## Ypt/Rab-GAP domain of gyp1p superfamily protein (At1g04830) in Arabidopsis thaliana

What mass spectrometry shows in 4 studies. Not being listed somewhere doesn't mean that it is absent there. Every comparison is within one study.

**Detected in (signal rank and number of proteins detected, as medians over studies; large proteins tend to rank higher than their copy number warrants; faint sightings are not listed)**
  seed: rank 3200 of 7800 (1 study)
  dry seed: rank 1900 of 2800 (1 study)

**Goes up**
  seeds of Arabidopsis thaliana accession Cvi-0 vs seeds of Arabidopsis thaliana accession Col-0 | Cvi-0 vs Col-0, imbibed seeds, polysomal fraction | 2.4× (n=3)

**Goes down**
  seeds of Arabidopsis thaliana accession Col-0 | imbibed (48 h) vs freshly harvested seeds, polysomal fraction | 3.4× (n=3)
  seeds of Arabidopsis thaliana accession Cvi-0 | imbibed (48 h) vs after-ripened seeds, monosomal fraction | 2.4× (n=3)
  Arabidopsis thaliana Col-0 plants | nitrogen starvation vs control with nitrogen | 2.3× (n=4)